Interferon-gamma licensing and the human bone marrow stromal cell secretome

Human bone marrow-derived multipotent stromal cells were exposed to IFN-gamma for 24 hours in serum-free medium or left untreated, and the conditioned media were concentrated and compared. IFN-gamma 'licenses' these cells, inducing immunosuppressive mediators such as indoleamine 2,3-dioxygenase (IDO1), which depletes tryptophan and restrains T cells. Such secretomes were tested for protection against autoimmune diabetes in NOD mice.

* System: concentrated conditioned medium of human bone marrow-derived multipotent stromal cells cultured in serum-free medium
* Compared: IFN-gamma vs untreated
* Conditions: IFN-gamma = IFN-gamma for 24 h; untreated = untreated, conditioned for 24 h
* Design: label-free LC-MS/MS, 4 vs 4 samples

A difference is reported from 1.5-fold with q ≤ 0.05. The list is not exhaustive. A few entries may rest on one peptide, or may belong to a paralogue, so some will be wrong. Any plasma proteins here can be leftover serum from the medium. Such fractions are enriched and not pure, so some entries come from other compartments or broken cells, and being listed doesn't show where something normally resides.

Of 3416 proteins compared, 33 were higher and 29 lower in “IFN-gamma” than in “untreated”.

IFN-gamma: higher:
{"Symbol": "SECTM1", "Accession": "Q8WVN6", "Protein name": "Secreted and transmembrane protein 1", "Fold change": "33x", "Replicates agreeing": "2/2", "q": 0.001}
{"Symbol": "HAPLN3", "Accession": "Q96S86", "Protein name": "Hyaluronan and proteoglycan link protein 3", "Fold change": "17x", "Replicates agreeing": "4/4", "q": 0.0001}
{"Symbol": "SERPING1", "Accession": "P05155", "Protein name": "Plasma protease C1 inhibitor", "Fold change": "6.5x", "Replicates agreeing": "4/4", "q": 0.0003}
{"Symbol": "C4B", "Accession": "P0C0L5", "Protein name": "Complement C4-B", "Fold change": "6.2x", "Replicates agreeing": "2/2", "q": 0.03}
{"Symbol": "C4A/C4B", "Accession": "P0C0L4", "Protein name": "Complement C4-A", "Fold change": "6.2x", "Replicates agreeing": "4/4", "q": 0.001}
{"Symbol": "CCL2", "Accession": "P13500", "Protein name": "C-C motif chemokine 2", "Fold change": "6x", "Replicates agreeing": "4/4", "q": 0.0002}
{"Symbol": "CTSS", "Accession": "P25774", "Protein name": "Cathepsin S", "Fold change": "4.9x", "Replicates agreeing": "2/2", "q": 0.04}
{"Symbol": "CSF1", "Accession": "P09603", "Protein name": "Macrophage colony-stimulating factor 1", "Fold change": "3.9x", "Replicates agreeing": "4/4", "q": 0.0004}
{"Symbol": "IL6", "Accession": "P05231", "Protein name": "Interleukin-6", "Fold change": "3.4x", "Replicates agreeing": "4/4", "q": 0.0004}
{"Symbol": "CFB", "Accession": "P00751", "Protein name": "Complement factor B", "Fold change": "3.3x", "Replicates agreeing": "4/4", "q": 0.006}
{"Symbol": "METTL4", "Accession": "Q8N3J2", "Protein name": "N(6)-adenine-specific methyltransferase METTL4", "Fold change": "2.8x", "Replicates agreeing": "3/3", "q": 0.02}
{"Symbol": "B4GALT5", "Accession": "O43286", "Protein name": "Beta-1,4-galactosyltransferase 5", "Fold change": "2.7x", "Replicates agreeing": "4/4", "q": 0.03}
{"Symbol": "C1R", "Accession": "P00736", "Protein name": "Complement C1r subcomponent", "Fold change": "2.5x", "Replicates agreeing": "4/4", "q": 0.01}
{"Symbol": "C1S", "Accession": "P09871", "Protein name": "Complement C1s subcomponent", "Fold change": "2.4x", "Replicates agreeing": "4/4", "q": 0.02}
{"Symbol": "MDK", "Accession": "P21741", "Protein name": "Midkine", "Fold change": "2.4x", "Replicates agreeing": "4/4", "q": 0.03}
{"Symbol": "VCAM1", "Accession": "P19320", "Protein name": "Vascular cell adhesion protein 1", "Fold change": "2.4x", "Replicates agreeing": "4/4", "q": 0.02}
{"Symbol": "GOLM1", "Accession": "Q8NBJ4", "Protein name": "Golgi membrane protein 1", "Fold change": "2.3x", "Replicates agreeing": "4/4", "q": 0.03}
{"Symbol": "CHI3L1", "Accession": "P36222", "Protein name": "Chitinase-3-like protein 1", "Fold change": "2.2x", "Replicates agreeing": "4/4", "q": 0.03}
{"Symbol": "TMEM130", "Accession": "Q8N3G9", "Protein name": "Transmembrane protein 130", "Fold change": "2.2x", "Replicates agreeing": "4/4", "q": 0.03}
{"Symbol": "FST", "Accession": "P19883", "Protein name": "Follistatin", "Fold change": "2.1x", "Replicates agreeing": "4/4", "q": 0.03}
{"Symbol": "MIEN1", "Accession": "Q9BRT3", "Protein name": "Migration and invasion enhancer 1", "Fold change": "1.9x", "Replicates agreeing": "4/4", "q": 0.05}
{"Symbol": "AAMDC", "Accession": "Q9H7C9", "Protein name": "Mth938 domain-containing protein", "Fold change": "1.8x", "Replicates agreeing": "4/4", "q": 0.03}
{"Symbol": "TAX1BP3", "Accession": "O14907", "Protein name": "Tax1-binding protein 3", "Fold change": "1.8x", "Replicates agreeing": "4/4", "q": 0.03}
{"Symbol": "FAM20A", "Accession": "Q96MK3", "Protein name": "Pseudokinase FAM20A", "Fold change": "1.8x", "Replicates agreeing": "4/4", "q": 0.04}
{"Symbol": "CFH", "Accession": "P08603", "Protein name": "Complement factor H", "Fold change": "1.7x", "Replicates agreeing": "4/4", "q": 0.03}
{"Symbol": "YWHAB", "Accession": "P31946", "Protein name": "14-3-3 protein beta/alpha", "Fold change": "1.7x", "Replicates agreeing": "4/4", "q": 0.02}
{"Symbol": "EIF6", "Accession": "P56537", "Protein name": "Eukaryotic translation initiation factor 6", "Fold change": "1.6x", "Replicates agreeing": "4/4", "q": 0.02}
{"Symbol": "WARS1", "Accession": "P23381", "Protein name": "Tryptophan--tRNA ligase, cytoplasmic", "Fold change": "1.5x", "Replicates agreeing": "4/4", "q": 0.03}

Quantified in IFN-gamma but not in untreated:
{"Gene name": "IL18BP", "Protein id": "O95998", "Name": "Interleukin-18-binding protein", "Replicates detected": "4/4"}
{"Gene name": "FAM83G", "Protein id": "A6ND36", "Name": "Protein FAM83G", "Replicates detected": "4/4"}
{"Gene name": "CX3CL1", "Protein id": "P78423", "Name": "Fractalkine", "Replicates detected": "4/4"}
{"Gene name": "CXCL9", "Protein id": "Q07325", "Name": "C-X-C motif chemokine 9", "Replicates detected": "4/4"}
{"Gene name": "IDO1", "Protein id": "P14902", "Name": "Indoleamine 2,3-dioxygenase 1", "Replicates detected": "4/4"}

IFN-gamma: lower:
{"Gene": "TMOD2", "Accession": "Q9NZR1", "Description": "Tropomodulin-2", "Fold change": "3.9x", "Replicates agreeing": "4/4", "q": 0.004}
{"Gene": "GDF5", "Accession": "P43026", "Description": "Growth/differentiation factor 5", "Fold change": "3.2x", "Replicates agreeing": "3/3", "q": 0.04}
{"Gene": "MYO5B", "Accession": "Q9ULV0", "Description": "Unconventional myosin-Vb", "Fold change": "2.6x", "Replicates agreeing": "4/4", "q": 0.01}
{"Gene": "ZNF565", "Accession": "Q8N9K5", "Description": "Zinc finger protein 565", "Fold change": "2.6x", "Replicates agreeing": "4/4", "q": 0.01}
{"Gene": "GPNMB", "Accession": "Q14956", "Description": "Transmembrane glycoprotein NMB", "Fold change": "2.2x", "Replicates agreeing": "3/3", "q": 0.04}
{"Gene": "NOD1", "Accession": "Q9Y239", "Description": "Nucleotide-binding oligomerization domain-containing protein 1", "Fold change": "2.2x", "Replicates agreeing": "4/4", "q": 0.03}
{"Gene": "HMGN4/HMGN2", "Accession": "O00479", "Description": "High mobility group nucleosome-binding domain-containing protein 4", "Fold change": "2.2x", "Replicates agreeing": "4/4", "q": 0.01}
{"Gene": "PLSCR3", "Accession": "Q9NRY6", "Description": "Phospholipid scramblase 3", "Fold change": "2.1x", "Replicates agreeing": "4/4", "q": 0.03}
{"Gene": "MGP", "Accession": "P08493", "Description": "Matrix Gla protein", "Fold change": "1.9x", "Replicates agreeing": "4/4", "q": 0.04}
{"Gene": "COL14A1", "Accession": "Q05707", "Description": "Collagen alpha-1(XIV) chain", "Fold change": "1.9x", "Replicates agreeing": "4/4", "q": 0.02}
{"Gene": "S100A10", "Accession": "P60903", "Description": "Protein S100-A10", "Fold change": "1.8x", "Replicates agreeing": "4/4", "q": 0.03}
{"Gene": "HNRNPAB", "Accession": "Q99729", "Description": "Heterogeneous nuclear ribonucleoprotein A/B", "Fold change": "1.8x", "Replicates agreeing": "4/4", "q": 0.02}
{"Gene": "PTGFRN", "Accession": "Q9P2B2", "Description": "Prostaglandin F2 receptor negative regulator", "Fold change": "1.8x", "Replicates agreeing": "4/4", "q": 0.03}
{"Gene": "GNB2/GNB1", "Accession": "P62879", "Description": "Guanine nucleotide-binding protein G(I)/G(S)/G(T) subunit beta-2", "Fold change": "1.7x", "Replicates agreeing": "4/4", "q": 0.04}
{"Gene": "NT5E", "Accession": "P21589", "Description": "5'-nucleotidase", "Fold change": "1.6x", "Replicates agreeing": "4/4", "q": 0.03}
{"Gene": "CD59", "Accession": "P13987", "Description": "CD59 glycoprotein", "Fold change": "1.6x", "Replicates agreeing": "4/4", "q": 0.03}
{"Gene": "MYADM", "Accession": "Q96S97", "Description": "Myeloid-associated differentiation marker", "Fold change": "1.6x", "Replicates agreeing": "4/4", "q": 0.04}
{"Gene": "SDCBP", "Accession": "O00560", "Description": "Syntenin-1", "Fold change": "1.6x", "Replicates agreeing": "4/4", "q": 0.05}
{"Gene": "ENG", "Accession": "P17813", "Description": "Endoglin", "Fold change": "1.6x", "Replicates agreeing": "4/4", "q": 0.04}
{"Gene": "NID2", "Accession": "Q14112", "Description": "Nidogen-2", "Fold change": "1.5x", "Replicates agreeing": "4/4", "q": 0.03}

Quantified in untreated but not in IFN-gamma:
{"Gene": "SLC7A1", "Accession": "P30825", "Name": "High affinity cationic amino acid transporter 1", "Replicates detected": "4/4"}
{"Gene": "WDR82", "Accession": "Q6UXN9", "Name": "WD repeat-containing protein 82", "Replicates detected": "4/4"}
{"Gene": "NF2", "Accession": "P35240", "Name": "Merlin", "Replicates detected": "4/4"}
{"Gene": "WDR18", "Accession": "Q9BV38", "Name": "WD repeat-containing protein 18", "Replicates detected": "4/4"}
{"Gene": "USP8", "Accession": "P40818", "Name": "Ubiquitin carboxyl-terminal hydrolase 8", "Replicates detected": "4/4"}
{"Gene": "ITGA6", "Accession": "P23229", "Name": "Integrin alpha-6", "Replicates detected": "4/4"}
{"Gene": "SMN1", "Accession": "Q16637", "Name": "Survival motor neuron protein", "Replicates detected": "4/4"}
{"Gene": "WDR11", "Accession": "Q9BZH6", "Name": "WD repeat-containing protein 11", "Replicates detected": "4/4"}
{"Gene": "SPCS2", "Accession": "Q15005", "Name": "Signal peptidase complex subunit 2", "Replicates detected": "4/4"}

Interferon-inducible products dominate: IDO1, CXCL9, fractalkine and IL-18-binding protein are detected only after treatment, and SECTM1, cathepsin S, complement C1r, C1s, C4 and factor B, C1 inhibitor and CCL2 all rise. Many proteins detected only in untreated medium are intracellular and were measured near the detection limit, so their individual changes are less reliable.